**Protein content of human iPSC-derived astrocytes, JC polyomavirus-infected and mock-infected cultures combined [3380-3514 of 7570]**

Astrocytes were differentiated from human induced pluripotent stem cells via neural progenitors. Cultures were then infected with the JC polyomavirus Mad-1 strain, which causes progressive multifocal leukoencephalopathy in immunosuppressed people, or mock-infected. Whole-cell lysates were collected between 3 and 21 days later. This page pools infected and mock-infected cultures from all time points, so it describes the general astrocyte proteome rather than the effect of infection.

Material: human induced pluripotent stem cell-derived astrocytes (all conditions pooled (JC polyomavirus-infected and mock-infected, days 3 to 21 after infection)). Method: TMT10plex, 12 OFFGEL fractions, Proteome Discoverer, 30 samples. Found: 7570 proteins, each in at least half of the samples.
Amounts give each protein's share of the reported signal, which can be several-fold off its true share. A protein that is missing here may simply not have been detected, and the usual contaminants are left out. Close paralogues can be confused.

MICAL-like protein 2 (MICALL2): 27 ppm; Calmodulin-regulated spectrin-associated protein 1 (CAMSAP1): 27 ppm; Stromal cell-derived factor 2-like protein 1 (SDF2L1): 27 ppm; HEAT repeat-containing protein 5B (HEATR5B): 27 ppm; Transmembrane protein 87A (TMEM87A): 27 ppm; Signal peptide peptidase-like 2A (SPPL2A): 27 ppm; Proton-coupled zinc antiporter SLC30A1 (SLC30A1): 27 ppm; E3 ubiquitin-protein ligase makorin-2 (MKRN2): 27 ppm; Glucose-induced degradation protein 8 homolog (GID8): 27 ppm; Protein pelota homolog (PELO): 27 ppm; UPF0696 protein C11orf68 (C11orf68): 27 ppm; Protein RER1 (RER1): 27 ppm; Secernin-2 (SCRN2): 27 ppm; Bifunctional polynucleotide phosphatase/kinase (PNKP): 27 ppm; Semaphorin-5A (SEMA5A): 27 ppm; Serine/threonine-protein phosphatase 6 regulatory subunit 1 (PPP6R1): 27 ppm.
Ribonucleoprotein PTB-binding 1 (RAVER1): 27 ppm; Protein kish-A (TMEM167A): 27 ppm; Sodium-dependent phosphate transporter 2 (SLC20A2): 27 ppm; Protocadherin gamma-C3 (PCDHGC3): 27 ppm; Dual specificity mitogen-activated protein kinase kinase 4 (MAP2K4): 27 ppm; General transcription and DNA repair factor IIH helicase subunit XPD (ERCC2): 27 ppm; Alpha-1,3/1,6-mannosyltransferase ALG2 (ALG2): 27 ppm; Ras-related protein Rab-21 (RAB21): 27 ppm; Ras-related protein Rab-4B (RAB4B): 27 ppm; Polyhomeotic-like protein 2 (PHC2): 27 ppm; DnaJ homolog subfamily C member 17 (DNAJC17): 27 ppm; Kinesin-like protein KIF13A (KIF13A): 27 ppm; Telomere-associated protein RIF1 (RIF1): 27 ppm; Negative elongation factor C/D (NELFCD): 27 ppm; Thy-1 antigen (THY1): 27 ppm; Ribosomal protein uL30-like (RPL7L1): 27 ppm.
Shiftless antiviral inhibitor of ribosomal frameshifting protein (SHFL): 27 ppm; DnaJ homolog subfamily B member 4 (DNAJB4): 27 ppm; Disabled homolog 2-interacting protein (DAB2IP): 27 ppm; Lariat debranching enzyme (DBR1): 27 ppm; CWF19-like protein 1 (CWF19L1): 27 ppm; Dihydropyrimidine dehydrogenase [NADP(+)] (DPYD): 27 ppm; DNA-directed RNA polymerase II subunit RPB11-a (POLR2J): 27 ppm; Calcium-regulated heat-stable protein 1 (CARHSP1): 27 ppm; Ras-related protein Rab-23 (RAB23): 27 ppm; Cation-dependent mannose-6-phosphate receptor (M6PR): 27 ppm; DENN domain-containing protein 4C (DENND4C): 27 ppm; WD repeat-containing protein 6 (WDR6): 27 ppm; Calcium uptake protein 1, mitochondrial (MICU1): 27 ppm; Uridine phosphorylase 1 (UPP1): 27 ppm; Zinc finger protein DPF3 (DPF3): 27 ppm; Deoxycytidine kinase (DCK): 27 ppm.
Nonsense-mediated mRNA decay factor SMG8 (SMG8): 27 ppm; Serine palmitoyltransferase 2 (SPTLC2): 27 ppm; TBC1 domain family member 24 (TBC1D24): 27 ppm; RAB7A-interacting MON1-CCZ1 complex subunit 1 (RIMOC1): 27 ppm; Ras-related protein Rab-9A (RAB9A): 27 ppm; Septin-4 (SEPTIN4): 27 ppm; Dynamin-binding protein (DNMBP): 27 ppm; Calcium/calmodulin-dependent protein kinase (CAMK2G): 27 ppm; Wings apart-like protein homolog (WAPL): 27 ppm; Synaptophysin-like protein 1 (SYPL1): 27 ppm; Translocating chain-associated membrane protein 1 (TRAM1): 27 ppm; Protein phosphatase 1 regulatory subunit 12C (PPP1R12C): 27 ppm; CDGSH iron-sulfur domain-containing protein 1 (CISD1): 27 ppm; m7GpppX diphosphatase (DCPS): 27 ppm; CD81 antigen (CD81): 26 ppm; Serine/threonine-protein kinase Chk1 (CHEK1): 26 ppm.
Glycerol-3-phosphate phosphatase (PGP): 26 ppm; Cell division cycle protein 16 homolog (CDC16): 26 ppm; Nidogen-2 (NID2): 26 ppm; Kinetochore protein Spc25 (SPC25): 26 ppm; Retinol dehydrogenase 13 (RDH13): 26 ppm; Protein FAM118B (FAM118B): 26 ppm; Biogenesis of lysosome-related organelles complex 1 subunit 2 (BLOC1S2): 26 ppm; Serine incorporator 1 (SERINC1): 26 ppm; Selenoprotein H (SELENOH): 26 ppm; GTPase KRas (KRAS): 26 ppm; Cell division cycle protein 23 homolog (CDC23): 26 ppm; Stearoyl-CoA desaturase 5 (SCD5): 26 ppm; Allograft inflammatory factor 1-like (AIF1L): 26 ppm; PH and SEC7 domain-containing protein 3 (PSD3): 26 ppm; Conserved oligomeric Golgi complex subunit 3 (COG3): 26 ppm; Tapasin (TAPBP): 26 ppm.
Lysosomal-trafficking regulator (LYST): 26 ppm; Ashwin (C2orf49): 26 ppm; Dolichyl-phosphate beta-glucosyltransferase (ALG5): 26 ppm; B-cell lymphoma/leukemia 10 (BCL10): 26 ppm; Myomegalin (PDE4DIP): 26 ppm; Four and a half LIM domains protein 3 (FHL3): 26 ppm; Coiled-coil and C2 domain-containing protein 1B (CC2D1B): 26 ppm; Oligosaccharyltransferase complex subunit OSTC (OSTC): 26 ppm; Inhibitor of nuclear factor kappa-B kinase subunit beta (IKBKB): 26 ppm; Glutaredoxin-related protein 5, mitochondrial (GLRX5): 26 ppm; Protein LSM14 homolog B (LSM14B): 26 ppm; E3 ubiquitin-protein ligase (ITCH): 26 ppm; Plakophilin-1 (PKP1): 26 ppm; Septin-8 (SEPTIN8): 26 ppm; CBP80/20-dependent translation initiation factor (CTIF): 26 ppm; Mesoderm induction early response protein 1 (MIER1): 26 ppm.
Telomeric repeat-binding factor 2-interacting protein 1 (TERF2IP): 26 ppm; Anion exchange protein 2 (SLC4A2): 26 ppm; Serine/threonine-protein kinase 38-like (STK38L): 26 ppm; Phosphorylase b kinase regulatory subunit beta (PHKB): 26 ppm; Anaphase-promoting complex subunit 1 (ANAPC1): 26 ppm; Tetratricopeptide repeat protein 9C (TTC9C): 26 ppm; GPI-anchor transamidase component PIGU (PIGU): 26 ppm; Numb-like protein (NUMBL): 26 ppm; Ufm1-specific protease 2 (UFSP2): 26 ppm; Ran-binding protein 6 (RANBP6): 26 ppm; Probable ATP-dependent RNA helicase DDX56 (DDX56): 26 ppm; Endoplasmic reticulum junction formation protein lunapark (LNPK): 26 ppm; Transmembrane protein 205 (TMEM205): 26 ppm; Peroxisomal membrane protein 11B (PEX11B): 26 ppm; Retinol-binding protein 1 (RBP1): 26 ppm; Small G protein signaling modulator 3 (SGSM3): 26 ppm.
Replication protein A 14 kDa subunit (RPA3): 26 ppm; Proteasome subunit beta type-10 (PSMB10): 26 ppm; eIF-2-alpha kinase GCN2 (EIF2AK4): 26 ppm; Poly(A)-specific ribonuclease PARN (PARN): 26 ppm; Proline-rich protein PRCC (PRCC): 26 ppm; Brefeldin A-inhibited guanine nucleotide-exchange protein 2 (ARFGEF2): 26 ppm; Neudesin (NENF): 25 ppm; DDB1- and CUL4-associated factor 7 (DCAF7): 25 ppm; Wee1-like protein kinase (WEE1): 25 ppm; Rab-like protein 2A (RABL2A): 25 ppm; Translation initiation factor eIF2 assembly protein (CDC123): 25 ppm; RING finger protein 214 (RNF214): 25 ppm; Stromal membrane-associated protein 2 (SMAP2): 25 ppm; COMM domain-containing protein 6 (COMMD6): 25 ppm; Protein CASC3 (CASC3): 25 ppm; Glutathione S-transferase kappa 1 (GSTK1): 25 ppm.
PSME3-interacting protein (PSME3IP1): 25 ppm; Solute carrier family 35 member F6 (SLC35F6): 25 ppm; Histone-lysine N-methyltransferase NSD3 (NSD3): 25 ppm; Protein prune homolog 2 (PRUNE2): 25 ppm; DDB1- and CUL4-associated factor 8 (DCAF8): 25 ppm; Dynein light chain Tctex-type 1 (DYNLT1): 25 ppm; SNARE-associated protein Snapin (SNAPIN): 25 ppm.